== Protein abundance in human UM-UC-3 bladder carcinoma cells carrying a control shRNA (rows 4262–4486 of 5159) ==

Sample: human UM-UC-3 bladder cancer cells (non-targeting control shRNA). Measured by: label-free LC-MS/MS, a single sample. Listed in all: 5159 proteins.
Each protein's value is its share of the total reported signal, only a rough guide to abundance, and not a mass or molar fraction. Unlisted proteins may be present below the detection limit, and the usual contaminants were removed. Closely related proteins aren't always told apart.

4262. DDX11: 5.5 ppm
4263. BIRC2: 5.5 ppm
4264. CNTNAP1: 5.5 ppm
4265. NEK7: 5.5 ppm
4266. MORC3: 5.5 ppm
4267. ZGPAT: 5.5 ppm
4268. VPS33B: 5.5 ppm
4269. NVL: 5.5 ppm
4270. TRAPPC6B: 5.5 ppm
4271. C17orf75: 5.5 ppm
4272. GOLM2: 5.5 ppm
4273. NUS1: 5.5 ppm
4274. RPL26L1: 5.5 ppm
4275. GOLPH3L: 5.5 ppm
4276. PRXL2C: 5.4 ppm
4277. NDUFAF5: 5.4 ppm
4278. HMG20B: 5.4 ppm
4279. METTL5: 5.4 ppm
4280. NCAPH2: 5.4 ppm
4281. CCND1: 5.4 ppm
4282. POLR3E: 5.4 ppm
4283. PREB: 5.4 ppm
4284. BLTP2: 5.4 ppm
4285. GINS1: 5.4 ppm
4286. XPC: 5.4 ppm
4287. HAUS2: 5.3 ppm
4288. CDIPT: 5.3 ppm
4289. RBM24: 5.3 ppm
4290. NME4: 5.3 ppm
4291. BLOC1S1: 5.3 ppm
4292. CDK5: 5.3 ppm
4293. LAMC1: 5.3 ppm
4294. C5orf24: 5.3 ppm
4295. IFT27: 5.3 ppm
4296. TTC19: 5.3 ppm
4297. BRAF: 5.3 ppm
4298. EPHB2: 5.3 ppm
4299. TRIM5: 5.3 ppm
4300. TMEM245: 5.3 ppm
4301. HEATR6: 5.3 ppm
4302. PPIP5K2: 5.3 ppm
4303. DHPS: 5.3 ppm
4304. DGUOK: 5.3 ppm
4305. DOCK4: 5.2 ppm
4306. ZMYM1: 5.2 ppm
4307. PRCP: 5.2 ppm
4308. TREX1: 5.2 ppm
4309. TTN: 5.2 ppm
4310. TLE1: 5.2 ppm
4311. MED22: 5.2 ppm
4312. PDPR: 5.2 ppm
4313. CASP7: 5.2 ppm
4314. LGALSL: 5.2 ppm
4315. PUM2: 5.2 ppm
4316. PHLDB1: 5.2 ppm
4317. MAGI3: 5.2 ppm
4318. TAB2: 5.2 ppm
4319. PIK3C3: 5.2 ppm
4320. WDR7: 5.1 ppm
4321. SMC6: 5.1 ppm
4322. RIOK3: 5.1 ppm
4323. TRAPPC1: 5.1 ppm
4324. CHD7: 5.1 ppm
4325. LRRC42: 5.1 ppm
4326. CRTC2: 5.1 ppm
4327. C2orf49: 5.1 ppm
4328. PTGR1: 5 ppm
4329. ZYG11B: 5 ppm
4330. DMAC2: 5 ppm
4331. PRR11: 5 ppm
4332. OS9: 5 ppm
4333. DDB2: 5 ppm
4334. CLK1: 5 ppm
4335. DPP8: 5 ppm
4336. LRRC57: 5 ppm
4337. ARG2: 5 ppm
4338. SIRPA: 5 ppm
4339. RAB22A: 5 ppm
4340. TAF4: 5 ppm
4341. GLB1: 5 ppm
4342. SLC25A33: 5 ppm
4343. ERF: 4.9 ppm
4344. MUTYH: 4.9 ppm
4345. PCCB: 4.9 ppm
4346. MAD2L2: 4.9 ppm
4347. RIOX1: 4.9 ppm
4348. CCDC134: 4.9 ppm
4349. IREB2: 4.9 ppm
4350. STRBP: 4.9 ppm
4351. NOPCHAP1: 4.9 ppm
4352. HAUS4: 4.9 ppm
4353. SLC16A3: 4.9 ppm
4354. TRAPPC12: 4.9 ppm
4355. PDCD2: 4.9 ppm
4356. NADSYN1: 4.8 ppm
4357. VTI1B: 4.8 ppm
4358. VEZF1: 4.8 ppm
4359. KIF3A: 4.8 ppm
4360. IVNS1ABP: 4.8 ppm
4361. PLS1: 4.8 ppm
4362. UAP1L1: 4.8 ppm
4363. MARK3: 4.8 ppm
4364. LRRC20: 4.8 ppm
4365. RSBN1: 4.8 ppm
4366. SMIM7: 4.8 ppm
4367. NDUFAF1: 4.8 ppm
4368. UCKL1: 4.8 ppm
4369. VPS37B: 4.8 ppm
4370. TRIM32: 4.8 ppm
4371. ORC1: 4.8 ppm
4372. DNTTIP1: 4.7 ppm
4373. PDPK1: 4.7 ppm
4374. PLD3: 4.7 ppm
4375. C14orf119: 4.7 ppm
4376. ZSWIM8: 4.7 ppm
4377. ACTR1B: 4.7 ppm
4378. MED30: 4.7 ppm
4379. RPE: 4.7 ppm
4380. GET4: 4.7 ppm
4381. TAF10: 4.7 ppm
4382. KATNA1: 4.7 ppm
4383. ASB6: 4.7 ppm
4384. ZNF281: 4.7 ppm
4385. SMTN: 4.7 ppm
4386. EOGT: 4.7 ppm
4387. NAA40: 4.6 ppm
4388. OBI1: 4.6 ppm
4389. NME6: 4.6 ppm
4390. CEP170B: 4.6 ppm
4391. TBC1D9B: 4.6 ppm
4392. GSTT1: 4.6 ppm
4393. GGPS1: 4.6 ppm
4394. CENPX: 4.6 ppm
4395. TLN2: 4.6 ppm
4396. CASP6: 4.6 ppm
4397. XPR1: 4.6 ppm
4398. SIN3B: 4.6 ppm
4399. ANKRD40: 4.6 ppm
4400. MYD88: 4.6 ppm
4401. TOR3A: 4.6 ppm
4402. PRKD2: 4.6 ppm
4403. ZNF318: 4.6 ppm
4404. UQCC2: 4.6 ppm
4405. SLC19A1: 4.5 ppm
4406. ASPM: 4.5 ppm
4407. WRN: 4.5 ppm
4408. MPG: 4.5 ppm
4409. DDX19B: 4.5 ppm
4410. SINHCAF: 4.5 ppm
4411. SNTB1: 4.5 ppm
4412. GABPB1: 4.5 ppm
4413. ASDURF: 4.5 ppm
4414. KMT2C: 4.5 ppm
4415. USF2: 4.5 ppm
4416. OSBPL10: 4.5 ppm
4417. RAB11A: 4.5 ppm
4418. MIF4GD: 4.5 ppm
4419. WIPI2: 4.5 ppm
4420. GSPT2: 4.5 ppm
4421. SNX15: 4.5 ppm
4422. MICAL3: 4.5 ppm
4423. TSC22D2: 4.4 ppm
4424. CTU2: 4.4 ppm
4425. IFT22: 4.4 ppm
4426. CBS: 4.4 ppm
4427. CNNM3: 4.4 ppm
4428. RHPN2: 4.4 ppm
4429. ATRIP: 4.4 ppm
4430. RAB8B: 4.4 ppm
4431. DICER1: 4.4 ppm
4432. PARP12: 4.4 ppm
4433. CEP43: 4.4 ppm
4434. CENPV: 4.4 ppm
4435. EIF4ENIF1: 4.3 ppm
4436. TRIM27: 4.3 ppm
4437. INTS7: 4.3 ppm
4438. DAGLB: 4.3 ppm
4439. ARRB1: 4.3 ppm
4440. USP16: 4.3 ppm
4441. TSPYL1: 4.3 ppm
4442. EAF1: 4.3 ppm
4443. BORCS7: 4.3 ppm
4444. LRRC8A: 4.3 ppm
4445. DENND4C: 4.3 ppm
4446. SGPP1: 4.2 ppm
4447. CYP20A1: 4.2 ppm
4448. TCTN3: 4.2 ppm
4449. CDK17: 4.2 ppm
4450. POLR3D: 4.2 ppm
4451. NEMP1: 4.2 ppm
4452. GTF2H3: 4.2 ppm
4453. TSR3: 4.2 ppm
4454. MINK1: 4.2 ppm
4455. WDR44: 4.2 ppm
4456. NDUFC2: 4.2 ppm
4457. TVP23B: 4.2 ppm
4458. TRMT11: 4.2 ppm
4459. SGO2: 4.2 ppm
4460. MT1X: 4.2 ppm
4461. JUNB: 4.2 ppm
4462. NMNAT1: 4.2 ppm
4463. XYLB: 4.2 ppm
4464. SLC39A10: 4.2 ppm
4465. DHX40: 4.2 ppm
4466. SLFN5: 4.1 ppm
4467. MACO1: 4.1 ppm
4468. COX11: 4.1 ppm
4469. COMMD1: 4.1 ppm
4470. ESS2: 4.1 ppm
4471. NEU1: 4.1 ppm
4472. MORC2: 4.1 ppm
4473. ATN1: 4.1 ppm
4474. MOCS2: 4.1 ppm
4475. PINX1: 4.1 ppm
4476. FNBP1: 4 ppm
4477. FAM210A: 4 ppm
4478. OTUD7B: 4 ppm
4479. MRM1: 4 ppm
4480. GPALPP1: 4 ppm
4481. PPP3CB: 4 ppm
4482. NSMCE2: 4 ppm
4483. PLEKHF2: 4 ppm
4484. WRNIP1: 4 ppm
4485. SMG5: 4 ppm
4486. PMS1: 4 ppm